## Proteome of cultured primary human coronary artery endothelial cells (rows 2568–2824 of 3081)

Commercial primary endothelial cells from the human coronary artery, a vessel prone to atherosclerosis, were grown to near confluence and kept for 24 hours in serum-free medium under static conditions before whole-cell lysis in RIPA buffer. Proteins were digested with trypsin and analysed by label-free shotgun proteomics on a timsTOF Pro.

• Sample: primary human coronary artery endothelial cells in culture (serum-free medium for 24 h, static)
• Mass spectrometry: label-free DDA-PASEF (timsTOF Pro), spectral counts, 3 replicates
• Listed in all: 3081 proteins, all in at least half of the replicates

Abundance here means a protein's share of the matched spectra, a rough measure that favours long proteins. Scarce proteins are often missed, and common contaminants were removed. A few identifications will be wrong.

2568. MRPL13, Large ribosomal subunit protein uL13m [Q9BYD1]; 56 ppm
2569. MRPL28, Large ribosomal subunit protein bL28m [Q13084]; 56 ppm
2570. FKBP14, Peptidyl-prolyl cis-trans isomerase FKBP14 [Q9NWM8]; 56 ppm
2571. CCDC93, Coiled-coil domain-containing protein 93 [Q567U6]; 56 ppm
2572. TBL3, Transducin beta-like protein 3 [Q12788]; 56 ppm
2573. SOAT1, Sterol O-acyltransferase 1 [P35610]; 56 ppm
2574. DCP1A, mRNA-decapping enzyme 1A [Q9NPI6]; 56 ppm
2575. PFDN4, Prefoldin subunit 4 [Q9NQP4]; 56 ppm
2576. NELFE, Negative elongation factor E [P18615]; 56 ppm
2577. AFAP1, Actin filament-associated protein 1 [Q8N556]; 56 ppm
2578. MMUT, Methylmalonyl-CoA mutase, mitochondrial [P22033]; 56 ppm
2579. ATP8A2, Phospholipid-transporting ATPase IB [Q9NTI2]; 56 ppm
2580. SMARCC1, SWI/SNF complex subunit SMARCC1 [Q92922]; 56 ppm
2581. COL5A2, Collagen alpha-2(V) chain [P05997]; 56 ppm
2582. C11orf54, Ester hydrolase C11orf54 [Q9H0W9]; 56 ppm
2583. POLR2D, DNA-directed RNA polymerase II subunit RPB4 [O15514]; 56 ppm
2584. TNS3, Tensin-3 [Q68CZ2]; 56 ppm
2585. MYO1E, Unconventional myosin-Ie [Q12965]; 56 ppm
2586. MCC, Colorectal mutant cancer protein [P23508]; 56 ppm
2587. COMMD8, COMM domain-containing protein 8 [Q9NX08]; 56 ppm
2588. SRPK2, SRSF protein kinase 2 [P78362]; 56 ppm
2589. EIF4E2, Eukaryotic translation initiation factor 4E type 2 [O60573]; 56 ppm
2590. HSPA14, Heat shock 70 kDa protein 14 [Q0VDF9]; 56 ppm
2591. DPP9, Dipeptidyl peptidase 9 [Q86TI2]; 56 ppm
2592. PDLIM2, PDZ and LIM domain protein 2 [Q96JY6]; 56 ppm
2593. OS9, Protein OS-9 [Q13438]; 56 ppm
2594. STAM, Signal transducing adapter molecule 1 [Q92783]; 56 ppm
2595. AIDA, Axin interactor, dorsalization-associated protein [Q96BJ3]; 56 ppm
2596. DNAJC19, Mitochondrial import inner membrane translocase subunit TIM14 [Q96DA6]; 56 ppm
2597. MCCC1, Methylcrotonoyl-CoA carboxylase subunit alpha, mitochondrial [Q96RQ3]; 56 ppm
2598. CHCHD2P9, Putative coiled-coil-helix-coiled-coil-helix domain-containing protein CHCHD2P9, mitochondrial [Q5T1J5]; 56 ppm
2599. RRAGA, Ras-related GTP-binding protein A [Q7L523]; 56 ppm
2600. POLR2A, DNA-directed RNA polymerase II subunit RPB1 [P24928]; 56 ppm
2601. LXN, Latexin [Q9BS40]; 56 ppm
2602. TOR1A, Torsin-1A [O14656]; 56 ppm
2603. MRPS12, Small ribosomal subunit protein uS12m [O15235]; 56 ppm
2604. LAMTOR2, Ragulator complex protein LAMTOR2 [Q9Y2Q5]; 56 ppm
2605. ECHDC1, Ethylmalonyl-CoA decarboxylase [Q9NTX5]; 56 ppm
2606. MYADM, Myeloid-associated differentiation marker [Q96S97]; 56 ppm
2607. NAGPA, N-acetylglucosamine-1-phosphodiester alpha-N-acetylglucosaminidase [Q9UK23]; 56 ppm
2608. CCDC86, Coiled-coil domain-containing protein 86 [Q9H6F5]; 56 ppm
2609. CCS, Copper chaperone for superoxide dismutase [O14618]; 56 ppm
2610. CHTOP, Chromatin target of PRMT1 protein [Q9Y3Y2]; 56 ppm
2611. ALG2, Alpha-1,3/1,6-mannosyltransferase ALG2 [Q9H553]; 56 ppm
2612. CUTC, Copper homeostasis protein cutC homolog [Q9NTM9]; 56 ppm
2613. KIRREL1, Kin of IRRE-like protein 1 [Q96J84]; 56 ppm
2614. GOLPH3, Golgi phosphoprotein 3 [Q9H4A6]; 56 ppm
2615. TRIM21, E3 ubiquitin-protein ligase TRIM21 [P19474]; 56 ppm
2616. CHID1, Chitinase domain-containing protein 1 [Q9BWS9]; 56 ppm
2617. THOC6, THO complex subunit 6 [Q86W42]; 56 ppm
2618. SLC39A7, Zinc transporter SLC39A7 [Q92504]; 56 ppm
2619. TMEM70, Transmembrane protein 70, mitochondrial [Q9BUB7]; 56 ppm
2620. HMGN4, High mobility group nucleosome-binding domain-containing protein 4 [O00479]; 56 ppm
2621. MRPL50, Large ribosomal subunit protein mL50 [Q8N5N7]; 56 ppm
2622. TMEM205, Transmembrane protein 205 [Q6UW68]; 56 ppm
2623. SUPT6H, Transcription elongation factor SPT6 [Q7KZ85]; 56 ppm
2624. MSRB3, Methionine-R-sulfoxide reductase B3 [Q8IXL7]; 56 ppm
2625. WASH6P, WAS protein family homolog 6 [Q9NQA3]; 56 ppm
2626. CANT1, Soluble calcium-activated nucleotidase 1 [Q8WVQ1]; 56 ppm
2627. SLC1A5, Neutral amino acid transporter B(0) [Q15758]; 56 ppm
2628. CLPTM1, Putative lipid scramblase CLPTM1 [O96005]; 56 ppm
2629. GALNT7, N-acetylgalactosaminyltransferase 7 [Q86SF2]; 56 ppm
2630. KIF13B, Kinesin-like protein KIF13B [Q9NQT8]; 56 ppm
2631. PCDH10, Protocadherin-10 [Q9P2E7]; 56 ppm
2632. RBM15, RNA-binding protein 15 [Q96T37]; 56 ppm
2633. PDE6D, Retinal rod rhodopsin-sensitive cGMP 3',5'-cyclic phosphodiesterase subunit delta [O43924]; 56 ppm
2634. TRADD, Tumor necrosis factor receptor type 1-associated DEATH domain protein [Q15628]; 56 ppm
2635. MRM3, rRNA methyltransferase 3, mitochondrial [Q9HC36]; 56 ppm
2636. ZNF638, Zinc finger protein 638 [Q14966]; 56 ppm
2637. ASAP2, Arf-GAP with SH3 domain, ANK repeat and PH domain-containing protein 2 [O43150]; 56 ppm
2638. PPP6R3, Serine/threonine-protein phosphatase 6 regulatory subunit 3 [Q5H9R7]; 56 ppm
2639. AP3M1, AP-3 complex subunit mu-1 [Q9Y2T2]; 56 ppm
2640. TRIP12, E3 ubiquitin-protein ligase TRIP12 [Q14669]; 56 ppm
2641. PPP4R1, Serine/threonine-protein phosphatase 4 regulatory subunit 1 [Q8TF05]; 56 ppm
2642. PRXL2B, Prostamide/prostaglandin F synthase [Q8TBF2]; 56 ppm
2643. TEK, Angiopoietin-1 receptor [Q02763]; 56 ppm
2644. MTCL1, Microtubule cross-linking factor 1 [Q9Y4B5]; 56 ppm
2645. ZFR, Zinc finger RNA-binding protein [Q96KR1]; 56 ppm
2646. TIMP1, Metalloproteinase inhibitor 1 [P01033]; 56 ppm
2647. TUBB4A, Tubulin beta-4A chain [P04350]; 56 ppm
2648. LAMTOR4, Ragulator complex protein LAMTOR4 [Q0VGL1]; 56 ppm
2649. ACTR1B, Beta-centractin [P42025]; 56 ppm
2650. WFS1, Wolframin [O76024]; 56 ppm
2651. DST, Dystonin [Q03001]; 56 ppm
2652. RIGI, Antiviral innate immune response receptor RIG-I [O95786]; 56 ppm
2653. CSNK1A1, Casein kinase I isoform alpha [P48729]; 56 ppm
2654. ABCF2, ATP-binding cassette sub-family F member 2 [Q9UG63]; 56 ppm
2655. NDUFAF4, NADH dehydrogenase [ubiquinone] 1 alpha subcomplex assembly factor 4 [Q9P032]; 56 ppm
2656. COASY, Bifunctional coenzyme A synthase [Q13057]; 56 ppm
2657. GSDMD, Gasdermin-D [P57764]; 56 ppm
2658. GOLGB1, Golgin subfamily B member 1 [Q14789]; 56 ppm
2659. PCBD1, Pterin-4-alpha-carbinolamine dehydratase [P61457]; 56 ppm
2660. CALCRL, Calcitonin gene-related peptide type 1 receptor [Q16602]; 56 ppm
2661. MCM4, DNA replication licensing factor MCM4 [P33991]; 56 ppm
2662. RIPK1, Receptor-interacting serine/threonine-protein kinase 1 [Q13546]; 56 ppm
2663. STARD7, StAR-related lipid transfer protein 7, mitochondrial [Q9NQZ5]; 48 ppm
2664. TES, Testin [Q9UGI8]; 48 ppm
2665. GLA, Alpha-galactosidase A [P06280]; 48 ppm
2666. RBMS2, RNA-binding motif, single-stranded-interacting protein 2 [Q15434]; 48 ppm
2667. FAM136A, Protein FAM136A [Q96C01]; 48 ppm
2668. IL6ST, Interleukin-6 receptor subunit beta [P40189]; 48 ppm
2669. NIFK, MKI67 FHA domain-interacting nucleolar phosphoprotein [Q9BYG3]; 48 ppm
2670. RIPOR1, Rho family-interacting cell polarization regulator 1 [Q6ZS17]; 48 ppm
2671. ENSA, Alpha-endosulfine [O43768]; 48 ppm
2672. PPP1R11, E3 ubiquitin-protein ligase PPP1R11 [O60927]; 48 ppm
2673. SLC30A7, Zinc transporter 7 [Q8NEW0]; 48 ppm
2674. CIAO2B, Cytosolic iron-sulfur assembly component 2B [Q9Y3D0]; 48 ppm
2675. ABI2, Abl interactor 2 [Q9NYB9]; 48 ppm
2676. PRRC2A, Protein PRRC2A [P48634]; 48 ppm
2677. VKORC1, Vitamin K epoxide reductase complex subunit 1 [Q9BQB6]; 48 ppm
2678. DUSP23, Dual specificity protein phosphatase 23 [Q9BVJ7]; 48 ppm
2679. HSPBP1, Hsp70-binding protein 1 [Q9NZL4]; 48 ppm
2680. RPS6KA3, Ribosomal protein S6 kinase alpha-3 [P51812]; 48 ppm
2681. RHOC, Rho-related GTP-binding protein RhoC [P08134]; 48 ppm
2682. C11orf98, Uncharacterized protein C11orf98 [E9PRG8]; 48 ppm
2683. COL6A1, Collagen alpha-1(VI) chain [P12109]; 48 ppm
2684. TBC1D15, TBC1 domain family member 15 [Q8TC07]; 48 ppm
2685. DSP, Desmoplakin [P15924]; 48 ppm
2686. NFU1, NFU1 iron-sulfur cluster scaffold homolog, mitochondrial [Q9UMS0]; 48 ppm
2687. ANGPT2, Angiopoietin-2 [O15123]; 48 ppm
2688. NCBP1, Nuclear cap-binding protein subunit 1 [Q09161]; 48 ppm
2689. MVB12A, Multivesicular body subunit 12A [Q96EY5]; 48 ppm
2690. FMR1, Fragile X messenger ribonucleoprotein 1 [Q06787]; 48 ppm
2691. STX5, Syntaxin-5 [Q13190]; 48 ppm
2692. MRPS17, Small ribosomal subunit protein uS17m [Q9Y2R5]; 48 ppm
2693. FHL3, Four and a half LIM domains protein 3 [Q13643]; 48 ppm
2694. SSR1, Translocon-associated protein subunit alpha [P43307]; 48 ppm
2695. CLNS1A, Methylosome subunit pICln [P54105]; 48 ppm
2696. LEO1, RNA polymerase-associated protein LEO1 [Q8WVC0]; 48 ppm
2697. CLPTM1L, Lipid scramblase CLPTM1L [Q96KA5]; 48 ppm
2698. TXNDC9, Thioredoxin domain-containing protein 9 [O14530]; 48 ppm
2699. TSPAN9, Tetraspanin-9 [O75954]; 48 ppm
2700. COX6A1, Cytochrome c oxidase subunit 6A1, mitochondrial [P12074]; 48 ppm
2701. SUMO3, Small ubiquitin-related modifier 3 [P55854]; 48 ppm
2702. AP2S1, AP-2 complex subunit sigma [P53680]; 48 ppm
2703. CAMLG, Guided entry of tail-anchored proteins factor CAMLG [P49069]; 48 ppm
2704. NKIRAS2, NF-kappa-B inhibitor-interacting Ras-like protein 2 [Q9NYR9]; 48 ppm
2705. CYTL1, Cytokine-like protein 1 [Q9NRR1]; 48 ppm
2706. SIGMAR1, Sigma non-opioid intracellular receptor 1 [Q99720]; 48 ppm
2707. CISD2, CDGSH iron-sulfur domain-containing protein 2 [Q8N5K1]; 48 ppm
2708. MACROD1, ADP-ribose glycohydrolase MACROD1 [Q9BQ69]; 48 ppm
2709. CLPP, ATP-dependent Clp protease proteolytic subunit, mitochondrial [Q16740]; 48 ppm
2710. SEL1L, Protein sel-1 homolog 1 [Q9UBV2]; 48 ppm
2711. PSMG2, Proteasome assembly chaperone 2 [Q969U7]; 48 ppm
2712. GNPNAT1, Glucosamine 6-phosphate N-acetyltransferase [Q96EK6]; 48 ppm
2713. RAP2A, Ras-related protein Rap-2a [P10114]; 48 ppm
2714. RAB22A, Ras-related protein Rab-22A [Q9UL26]; 48 ppm
2715. RAB5B, Ras-related protein Rab-5B [P61020]; 48 ppm
2716. CPNE2, Copine-2 [Q96FN4]; 48 ppm
2717. LIMD2, LIM domain-containing protein 2 [Q9BT23]; 48 ppm
2718. TCF4, Transcription factor 4 [P15884]; 48 ppm
2719. STRN3, Striatin-3 [Q13033]; 48 ppm
2720. CAV2, Caveolin-2 [P51636]; 48 ppm
2721. EBP, 3-beta-hydroxysteroid-Delta(8),Delta(7)-isomerase [Q15125]; 48 ppm
2722. NRDC, Nardilysin [O43847]; 48 ppm
2723. PALS1, Protein PALS1 [Q8N3R9]; 48 ppm
2724. NEDD4, E3 ubiquitin-protein ligase NEDD4 [P46934]; 48 ppm
2725. ALG5, Dolichyl-phosphate beta-glucosyltransferase [Q9Y673]; 48 ppm
2726. RFTN1, Raftlin [Q14699]; 48 ppm
2727. RABGGTA, Geranylgeranyl transferase type-2 subunit alpha [Q92696]; 48 ppm
2728. PRKD2, Serine/threonine-protein kinase D2 [Q9BZL6]; 48 ppm
2729. TCOF1, Treacle protein [Q13428]; 48 ppm
2730. GPX8, Probable glutathione peroxidase 8 [Q8TED1]; 48 ppm
2731. ABCD3, ATP-binding cassette sub-family D member 3 [P28288]; 48 ppm
2732. CEMIP2, Cell surface hyaluronidase CEMIP2 [Q9UHN6]; 48 ppm
2733. PLA2G15, Lysosomal phospholipase A and acyltransferase [Q8NCC3]; 48 ppm
2734. SUOX, Sulfite oxidase, mitochondrial [P51687]; 48 ppm
2735. TCIRG1, V-type proton ATPase 116 kDa subunit a 3 [Q13488]; 48 ppm
2736. ATP13A1, Endoplasmic reticulum transmembrane helix translocase [Q9HD20]; 48 ppm
2737. TRMT1, tRNA (guanine(26)-N(2))-dimethyltransferase [Q9NXH9]; 48 ppm
2738. Q6ZSR9, Uncharacterized protein FLJ45252; 48 ppm
2739. TRIP4, Activating signal cointegrator 1 [Q15650]; 48 ppm
2740. FUT11, GDP-fucose protein O-fucosyltransferase 4 [Q495W5]; 48 ppm
2741. FAM241A, Uncharacterized protein FAM241A [Q8N8J7]; 48 ppm
2742. VMA22, Vacuolar ATPase assembly protein VMA22 [Q96NT0]; 48 ppm
2743. BRIX1, Ribosome biogenesis protein BRX1 homolog [Q8TDN6]; 48 ppm
2744. CRELD1, Protein disulfide isomerase CRELD1 [Q96HD1]; 48 ppm
2745. NBEAL2, Neurobeachin-like protein 2 [Q6ZNJ1]; 48 ppm
2746. SEPTIN6, Septin-6 [Q14141]; 48 ppm
2747. GIT2, ARF GTPase-activating protein GIT2 [Q14161]; 48 ppm
2748. NEMF, Ribosome quality control complex subunit NEMF [O60524]; 48 ppm
2749. HERC4, Probable E3 ubiquitin-protein ligase HERC4 [Q5GLZ8]; 48 ppm
2750. LAMA5, Laminin subunit alpha-5 [O15230]; 48 ppm
2751. RIMOC1, RAB7A-interacting MON1-CCZ1 complex subunit 1 [A6NDU8]; 48 ppm
2752. ACOT2, Acyl-coenzyme A thioesterase 2, mitochondrial [P49753]; 48 ppm
2753. PES1, Pescadillo homolog [O00541]; 48 ppm
2754. MGST1, Microsomal glutathione S-transferase 1 [P10620]; 48 ppm
2755. LRRC8A, Volume-regulated anion channel subunit LRRC8A [Q8IWT6]; 48 ppm
2756. CHERP, Calcium homeostasis endoplasmic reticulum protein [Q8IWX8]; 48 ppm
2757. NXN, Nucleoredoxin [Q6DKJ4]; 48 ppm
2758. NDUFAF2, NADH dehydrogenase [ubiquinone] 1 alpha subcomplex assembly factor 2 [Q8N183]; 48 ppm
2759. ARFIP2, Arfaptin-2 [P53365]; 48 ppm
2760. ANTXR1, Anthrax toxin receptor 1 [Q9H6X2]; 48 ppm
2761. PPIL4, Peptidyl-prolyl cis-trans isomerase-like 4 [Q8WUA2]; 48 ppm
2762. CERS2, Ceramide synthase 2 [Q96G23]; 48 ppm
2763. BCS1L, Mitochondrial chaperone BCS1 [Q9Y276]; 48 ppm
2764. DNAJC13, DnaJ homolog subfamily C member 13 [O75165]; 48 ppm
2765. GRK5, G protein-coupled receptor kinase 5 [P34947]; 48 ppm
2766. RRP12, RRP12-like protein [Q5JTH9]; 48 ppm
2767. IGBP1, Immunoglobulin-binding protein 1 [P78318]; 40 ppm
2768. BIN3, Bridging integrator 3 [Q9NQY0]; 40 ppm
2769. MRPL23, Large ribosomal subunit protein uL23m [Q16540]; 40 ppm
2770. SNX18, Sorting nexin-18 [Q96RF0]; 40 ppm
2771. DPM3, Dolichol-phosphate mannosyltransferase subunit 3 [Q9P2X0]; 40 ppm
2772. PTPRF, Receptor-type tyrosine-protein phosphatase F [P10586]; 40 ppm
2773. SIRPA, Tyrosine-protein phosphatase non-receptor type substrate 1 [P78324]; 40 ppm
2774. MIA2, Melanoma inhibitory activity protein 2 [Q96PC5]; 40 ppm
2775. LIN7C, Protein lin-7 homolog C [Q9NUP9]; 40 ppm
2776. FRMD8, FERM domain-containing protein 8 [Q9BZ67]; 40 ppm
2777. DIPK2A, Divergent protein kinase domain 2A [Q8NDZ4]; 40 ppm
2778. PAF1, RNA polymerase II-associated factor 1 homolog [Q8N7H5]; 40 ppm
2779. UBE2V2, Ubiquitin-conjugating enzyme E2 variant 2 [Q15819]; 40 ppm
2780. SNX5, Sorting nexin-5 [Q9Y5X3]; 40 ppm
2781. SCAF4, SR-related and CTD-associated factor 4 [O95104]; 40 ppm
2782. GSDME, Gasdermin-E [O60443]; 40 ppm
2783. OGFR, Opioid growth factor receptor [Q9NZT2]; 40 ppm
2784. ASDURF, ASNSD1 upstream open reading frame protein [L0R819]; 40 ppm
2785. GUSB, Beta-glucuronidase [P08236]; 40 ppm
2786. DNTTIP2, Deoxynucleotidyltransferase terminal-interacting protein 2 [Q5QJE6]; 40 ppm
2787. CAMK1, Calcium/calmodulin-dependent protein kinase type 1 [Q14012]; 40 ppm
2788. RABGGTB, Geranylgeranyl transferase type-2 subunit beta [P53611]; 40 ppm
2789. SEC24B, Protein transport protein Sec24B [O95487]; 40 ppm
2790. WASL, Actin nucleation-promoting factor WASL [O00401]; 40 ppm
2791. CDC26, Anaphase-promoting complex subunit CDC26 [Q8NHZ8]; 40 ppm
2792. NUFIP2, FMR1-interacting protein NUFIP2 [Q7Z417]; 40 ppm
2793. YTHDF1, YTH domain-containing family protein 1 [Q9BYJ9]; 40 ppm
2794. LYN, Tyrosine-protein kinase Lyn [P07948]; 40 ppm
2795. PPCS, Phosphopantothenate--cysteine ligase [Q9HAB8]; 40 ppm
2796. PDGFB, Platelet-derived growth factor subunit B [P01127]; 40 ppm
2797. SCAMP2, Secretory carrier-associated membrane protein 2 [O15127]; 40 ppm
2798. DDX50, ATP-dependent RNA helicase DDX50 [Q9BQ39]; 40 ppm
2799. MAGED2, Melanoma-associated antigen D2 [Q9UNF1]; 40 ppm
2800. NENF, Neudesin [Q9UMX5]; 40 ppm
2801. SACS, Sacsin [Q9NZJ4]; 40 ppm
2802. GTF2H2, General transcription factor IIH subunit 2 [Q13888]; 40 ppm
2803. CCDC22, Coiled-coil domain-containing protein 22 [O60826]; 40 ppm
2804. PPP2R5E, Serine/threonine-protein phosphatase 2A 56 kDa regulatory subunit epsilon isoform [Q16537]; 40 ppm
2805. HBS1L, HBS1-like protein [Q9Y450]; 40 ppm
2806. EIF2B5, Translation initiation factor eIF2B subunit epsilon [Q13144]; 40 ppm
2807. RAB8B, Ras-related protein Rab-8B [Q92930]; 40 ppm
2808. CTTNBP2NL, CTTNBP2 N-terminal-like protein [Q9P2B4]; 40 ppm
2809. TMEM65, Transmembrane protein 65 [Q6PI78]; 40 ppm
2810. ZFAND1, AN1-type zinc finger protein 1 [Q8TCF1]; 40 ppm
2811. MDK, Midkine [P21741]; 40 ppm
2812. ABRAXAS2, BRISC complex subunit Abraxas 2 [Q15018]; 40 ppm
2813. FMC1, Protein FMC1 homolog [Q96HJ9]; 40 ppm
2814. YARS2, Tyrosine--tRNA ligase, mitochondrial [Q9Y2Z4]; 40 ppm
2815. ITGB5, Integrin beta-5 [P18084]; 40 ppm
2816. KTI12, Protein KTI12 homolog [Q96EK9]; 40 ppm
2817. DDX41, Probable ATP-dependent RNA helicase DDX41 [Q9UJV9]; 40 ppm
2818. AP3S1, AP-3 complex subunit sigma-1 [Q92572]; 40 ppm
2819. ARK2N, Protein ARK2N [Q96B23]; 40 ppm
2820. OSBPL10, Oxysterol-binding protein-related protein 10 [Q9BXB5]; 40 ppm
2821. AKAP8, A-kinase anchor protein 8 [O43823]; 40 ppm
2822. TRAPPC4, Trafficking protein particle complex subunit 4 [Q9Y296]; 40 ppm
2823. TEX264, Testis-expressed protein 264 [Q9Y6I9]; 40 ppm
2824. ZC3H4, Zinc finger CCCH domain-containing protein 4 [Q9UPT8]; 40 ppm